Inositol monophosphatase 2 (IMPA2) in Homo sapiens [O14732] (entries 1 to 168 of 337)

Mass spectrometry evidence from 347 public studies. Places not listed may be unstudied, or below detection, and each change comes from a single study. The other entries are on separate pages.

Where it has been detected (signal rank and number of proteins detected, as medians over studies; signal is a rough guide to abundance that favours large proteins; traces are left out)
• exocrine pancreas; no. 330 of 5800 (2 studies, 250 to 410)
• pancreas; no. 520 of 3600 (6 studies, 410 to 2300)
• stratum corneum; no. 550 of 3500 (1 study)
• UMRC-2 cells; no. 630 of 2400 (1 study)
• sweat; no. 390 of 920 (2 studies, 380 to 400)
• kidney tubules; no. 980 of 5000 (1 study)
• dermal interstitial fluid; no. 510 of 1300 (1 study)
• skeletal muscle; no. 690 of 2300 (14 studies, middle half 630 to 900)
• skin organoid epidermis; no. 1200 of 7100 (1 study)
• epidermis; no. 750 of 2400 (2 studies, 460 to 1000)
• alveoli; no. 610 of 1400 (1 study)
• pancreatic islets; no. 1100 of 4700 (3 studies, 540 to 1900)
• myotubes; no. 1100 of 4800 (1 study)
• kidney cortex; no. 1100 of 4600 (2 studies, 1000 to 1200)
• NCI-H660 cells; no. 1600 of 9500 (1 study)
• gastric tumor stroma; no. 660 of 1500 (1 study)
• ML-2 cells; no. 1300 of 5800 (1 study)
• skeletal muscle fibers; no. 800 of 2200 (5 studies, 570 to 1100)
• anus; no. 880 of 2600 (1 study)
• kidney; no. 1100 of 3900 (5 studies, 530 to 2000)
• 2-cell embryo; no. 1400 of 6100 (1 study)
• H4 neuroglioma cells; no. 1100 of 3500 (1 study)
• tubulointerstitium; no. 670 of 1300 (1 study)
• OE19 cells; no. 1100 of 3200 (1 study)
• SK-OV-3 cells; no. 1300 of 4800 (3 studies, 640 to 2600)
• CaOV3 cells; no. 1400 of 5000 (1 study)
• small airway; no. 990 of 2600 (1 study)
• exocrine pancreas parenchyma; no. 960 of 2500 (1 study)
• skin; no. 1200 of 3600 (8 studies, middle half 1100 to 1500)
• esophagus; no. 1500 of 5800 (3 studies, 920 to 2500)
• neutrophils; no. 1200 of 3200 (3 studies, 430 to 1300)
• soleus muscle; no. 1500 of 4700 (2 studies, 430 to 2500)
• maternal-fetal contact region; no. 750 of 1200 (1 study)
• MDA-MB-468 cells; no. 1700 of 6200 (4 studies, 1400 to 2800)
• epithelium overlying fibroblastic foci; no. 1100 of 2500 (1 study)
• organotypic epidermis; no. 1900 of 6700 (1 study)
• OECM-1 cells; no. 1900 of 6700 (1 study)
• embryo; no. 800 of 1200 (1 study)
• esophageal epithelium; no. 1200 of 2500 (1 study)
• gastric tumor tissue; no. 920 of 1500 (1 study)
• SKOV3-IP1 cells; no. 1900 of 6300 (1 study)
• naive B cells; no. 1000 of 1800 (1 study)
• hCMEC/D3 cells; no. 1400 of 3200 (1 study)
• jejunal enteroids; no. 2000 of 6700 (1 study)
• germinal vesicle oocytes; no. 1900 of 6000 (1 study)
• U1 cells (Homo sapiens with Human immunodeficiency virus 1); no. 2000 of 6400 (1 study)
• oocytes; no. 1100 of 1900 (1 study)
• SW1710 cells; no. 1300 of 2500 (1 study)
• colon goblet cells; no. 2100 of 6800 (1 study)
• Ishikawa cells; no. 2200 of 6800 (1 study)
• honeycomb cyst airway; no. 1600 of 3500 (1 study)
• kidney tubulointerstitium; no. 2300 of 6800 (1 study)
• type 1 skeletal muscle fibers; no. 1200 of 1900 (1 study)
• pancreatic tumor; no. 2600 of 8200 (2 studies, 2500 to 2700)
• IGROV1 cells; no. 2100 of 5200 (1 study)
• H441 cells; no. 2500 of 7700 (2 studies, 2000 to 3100)
• SUM159PT cells; no. 2200 of 6000 (2 studies, 2100 to 2400)
• monocytes; no. 1600 of 3100 (2 studies, 1200 to 2100)
• blood neutrophils; no. 1900 of 4100 (5 studies, 1300 to 2600)
• breast tumor; no. 2200 of 5400 (2 studies, 860 to 3400)
• urine; no. 1400 of 2300 (3 studies, 660 to 1400)
• ovarian clear cell carcinoma cells; no. 2300 of 6100 (1 study)
• uterine fluid; no. 1500 of 2400 (1 study)
• muscle-tendon tissue; no. 1600 of 3000 (1 study)
• jejunal mucosa; no. 2400 of 6400 (1 study)
• colon organoids; no. 2600 of 7500 (1 study)
• tumor interstitial fluid; no. 1500 of 2200 (1 study)
• CD8+ T cells; no. 1400 of 2100 (1 study)
• LM3 cells; no. 2300 of 5300 (1 study)
• Caco-2 cells; no. 2600 of 7100 (2 studies, 2300 to 2900)
• leukemic stem/progenitor cells; no. 2800 of 7800 (1 study)
• A2780 cells; no. 2700 of 7300 (1 study)
• H9 embryonic stem cells; no. 2100 of 4600 (1 study)
• intermediate monocytes; no. 2000 of 4100 (1 study)
• colorectal adenoma; no. 2300 of 5200 (2 studies, 2100 to 2500)
• pancreatic stroma; no. 2300 of 5300 (1 study)
• induced pluripotent stem cells; no. 2800 of 7800 (11 studies, middle half 2600 to 3000)
• HGEK-16 gingival keratinocytes (Homo sapiens with Aggregatibacter aphrophilus); no. 1800 of 3300 (1 study)
• BeWo b30 cells; no. 2100 of 4000 (1 study)
• sputum; no. 1700 of 2600 (1 study)
• low-density neutrophils; no. 1900 of 3200 (1 study)
• T47D cells; no. 2000 of 3700 (2 studies, 990 to 3100)
• HT-29 cells; no. 3200 of 9100 (3 studies, 2300 to 4800)
• HGEK-16 gingival keratinocytes (Homo sapiens with Aggregatibacter aphrophilus with Aggregatibacter actinomycetemcomitans); no. 2000 of 3300 (1 study)
• HGEK-16 gingival keratinocytes; no. 1900 of 3100 (1 study)
• mobilized peripheral blood CD34+ cells; no. 3100 of 8300 (1 study)
• A549 cells (Homo sapiens with Influenza A virus); no. 3200 of 8600 (3 studies, 2400 to 5800)
• transplanted colon organoids; no. 2300 of 4700 (1 study)
• HGEK-16 gingival keratinocytes (Homo sapiens with Aggregatibacter actinomycetemcomitans); no. 2000 of 3300 (1 study)
• U937 cells; no. 2700 of 5800 (5 studies, 1800 to 3500)
• head and neck squamous cell carcinoma tumor; no. 3400 of 9200 (1 study)
• rectal cancer; no. 2200 of 4000 (1 study)
• lung; no. 3300 of 8800 (3 studies, 2500 to 3700)
• OV231 cells; no. 3000 of 7200 (1 study)
• A549-ACE2 cells (Homo sapiens with Severe acute respiratory syndrome coronavirus 2); no. 2700 of 6000 (2 studies, 2400 to 3100)
• A549-ACE2 cells; no. 2600 of 5300 (2 studies, 2500 to 2700)
• embryonic stem cells; no. 3200 of 8100 (4 studies, 2600 to 3900)
• OV81.2 cells; no. 3000 of 7200 (1 study)
• Huh7 cells (Homo sapiens with SARS coronavirus); no. 2900 of 6500 (1 study)
• glioblastoma cells; no. 3100 of 7200 (1 study)
• trophectoderm-like cells; no. 3400 of 8600 (1 study)
• embryoid bodies; no. 3100 of 7200 (1 study)
• A431 cells; no. 3200 of 7900 (3 studies, 3000 to 4500)
• NIH:OVCAR-3 cells; no. 2600 of 4900 (1 study)
• 22Rv1 cells; no. 3000 of 6700 (3 studies, 1700 to 3400)
• colon; no. 2400 of 4400 (3 studies, 2400 to 4700)
• induced hepatocytes; no. 2800 of 5900 (1 study)
• DU145 cells; no. 2900 of 6200 (2 studies, 2300 to 3500)
• vertebra; no. 2800 of 5700 (1 study)
• Purkinje cells; no. 2200 of 3400 (1 study)
• OVCAR-3 cells; no. 3500 of 8700 (2 studies, 2900 to 4100)
• lung adenocarcinoma cells; no. 3100 of 7100 (2 studies, 2700 to 3500)
• oral squamous cell carcinoma; no. 2500 of 4600 (1 study)
• SiHa cells (Homo sapiens with Human papillomavirus type 16); no. 2400 of 3900 (1 study)
• NCI-H1975 cells; no. 3400 of 7900 (1 study)
• hESC-derived organoids; no. 3200 of 7200 (1 study)
• PC-3 cells; no. 3200 of 6900 (3 studies, 3100 to 3300)
• LS180 cells; no. 4000 of 11000 (1 study)
• ovarian carcinoma; no. 2600 of 4400 (1 study)
• HL-60 cells; no. 2900 of 5500 (2 studies)
• ChiPS4 cells; no. 2400 of 3900 (1 study)
• colorectal tumor; no. 3500 of 8000 (2 studies, 2900 to 4100)
• LS174T cells; no. 3100 of 6000 (1 study)
• Kasumi-1 cells; no. 2600 of 4500 (3 studies, 1800 to 3400)
• myocardium; no. 3100 of 6000 (1 study)
• HCCLM3 cells; no. 3000 of 5800 (1 study)
• SW1463 cells; no. 3700 of 8600 (1 study)
• LNCaP cells; no. 3300 of 6600 (3 studies, 2800 to 3300)
• BT-474 cells; no. 3200 of 6100 (3 studies, 1600 to 4700)
• BT-20 cells; no. 3200 of 6000 (2 studies, 2100 to 4200)
• melanoma; no. 3200 of 6100 (2 studies, 1900 to 4400)
• lymphoma cell lines; no. 3900 of 9100 (1 study)
• EOL-1 cells; no. 3100 of 5900 (1 study)
• NCI-H292 cells; no. 3200 of 6000 (1 study)
• PLB-985 cells; no. 3200 of 5900 (1 study)
• iPSC-derived cardiomyocytes; no. 3800 of 8600 (2 studies, 3400 to 4300)
• Jurkat cells; no. 3700 of 7600 (4 studies, 2900 to 6200)
• intestinal organoid monolayers (Homo sapiens with microbial community); no. 3400 of 6300 (1 study)
• tumor; no. 3400 of 6200 (1 study)
• A549-ACE2 cells (Homo sapiens with Severe acute respiratory syndrome-related coronavirus); no. 3200 of 5700 (1 study)
• Caco-2 cells (Homo sapiens with Severe acute respiratory syndrome coronavirus 2); no. 3100 of 5200 (3 studies, 3000 to 3400)
• A549 cells (Homo sapiens with Simian adenovirus Y25 with Severe acute respiratory syndrome coronavirus 2); no. 3400 of 6400 (1 study)
• enteroids; no. 3400 of 6300 (1 study)
• Huh7 cells; no. 3800 of 7900 (6 studies, 2000 to 4500)
• GP2d cells; no. 3400 of 6200 (1 study)
• SK-MEL-2 cells; no. 3900 of 8000 (1 study)
• prostate cancer cells; no. 4300 of 9600 (1 study)
• OCI-AML5 cells; no. 3400 of 5900 (1 study)
• BT-549 cells; no. 3800 of 7200 (2 studies, 3700 to 3900)
• cervical squamous cell carcinoma cells; no. 3500 of 6300 (1 study)
• Mono-Mac-6 cells; no. 3400 of 6000 (1 study)
• skull; no. 3200 of 5100 (1 study)
• lung tumor; no. 3700 of 6800 (2 studies, 3100 to 4300)
• MIA PaCa-2 cells; no. 3700 of 6900 (4 studies, 3200 to 4600)
• A549 cells (Homo sapiens with Influenza B virus); no. 3300 of 5300 (1 study)
• proximal tubular epithelial cells; no. 3600 of 6400 (1 study)
• A549 cells; no. 3800 of 7300 (17 studies, middle half 3100 to 4600)
• MV4-11 cells; no. 3800 of 7000 (4 studies, 2500 to 4700)
• LNCaP AI cells; no. 3700 of 6700 (1 study)
• liver; no. 3300 of 5300 (3 studies, 2600 to 4200)
• PL-21 cells; no. 3400 of 5700 (1 study)
• MFM223 and MDA-MB-231 cells; no. 3800 of 6900 (1 study)
• ME-1 cells; no. 3500 of 5800 (1 study)
• peripheral blood mononuclear cells; no. 3700 of 6500 (2 studies, 3300 to 4100)
• pancreatic neuroendocrine neoplasm; no. 3900 of 7000 (1 study)
• OCI-AML2 cells; no. 3600 of 6100 (1 study)
• HepG2 cells; no. 4100 of 7700 (11 studies, middle half 3000 to 4600)
• CD34+ hematopoietic stem/progenitor cells; no. 3900 of 7000 (1 study)